**Atovaquone versus untreated: metabolites of Plasmodium falciparum-infected red blood cells**

MACS-purified trophozoite-stage Plasmodium falciparum-infected red blood cells were exposed to ten times the IC50 of atovaquone for 2.5 hours and compared with untreated cells. Atovaquone blocks the parasite cytochrome bc1 complex. This stops the regeneration of ubiquinone that dihydroorotate dehydrogenase needs for de novo pyrimidine synthesis.

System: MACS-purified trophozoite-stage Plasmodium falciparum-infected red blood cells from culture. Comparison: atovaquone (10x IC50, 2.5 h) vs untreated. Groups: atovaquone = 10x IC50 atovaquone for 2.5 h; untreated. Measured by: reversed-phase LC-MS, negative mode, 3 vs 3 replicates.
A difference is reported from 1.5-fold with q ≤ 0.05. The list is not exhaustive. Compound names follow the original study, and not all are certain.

Of 134 compounds tested, 9 were higher and 17 lower in “atovaquone” than in “untreated”.

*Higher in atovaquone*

| compound | fold | q |
| --- | --- | --- |
| Dihydroorotic acid | 39x | 3e-08 |
| N-Carbamoylaspartic acid | 14x | 3e-08 |
| GMP | 3.4x | 0.001 |
| dGMP or AMP | 2.9x | 0.01 |
| GDP | 2.5x | 0.005 |
| dGDP or ADP | 1.9x | 0.007 |
| N-Acetylglucosamine 1-phosphate or N-Acetylglucosamine 6-phosphate | 1.8x | 0.008 |
| dATP | 1.6x | 0.02 |
| Cytidine | 1.5x | 0.04 |

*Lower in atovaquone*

| metabolite | fold | q |
| --- | --- | --- |
| XMP | 7.1x | 1e-05 |
| UTP | 3.7x | 2e-05 |
| Biotin | 3.5x | 0.02 |
| Aconitic acid | 2.5x | 0.001 |
| Pyridoxine | 2.3x | 0.03 |
| Pyruvic acid | 2.1x | 0.02 |
| Phenylalanine | 1.9x | 0.02 |
| CTP | 1.9x | 0.004 |
| Pyroglutamic acid | 1.9x | 0.02 |
| Leucine | 1.8x | 0.03 |
| Isoleucine | 1.7x | 0.04 |
| Pantothenic acid | 1.6x | 0.04 |
| Succinic acid or Methylmalonic acid | 1.6x | 0.002 |
| Lactic acid | 1.6x | 0.03 |
| Gluconic acid | 1.6x | 0.007 |
| dCTP | 1.6x | 0.02 |
| UDP | 1.6x | 0.03 |

The strongest rises are in dihydroorotic acid and N-carbamoylaspartic acid, the intermediates just upstream of dihydroorotate dehydrogenase. Pyrimidine nucleotides UTP, CTP and UDP fall, while several purine nucleotides such as GMP and GDP rise. Extracts include host red cell material, which can dilute parasite-specific changes.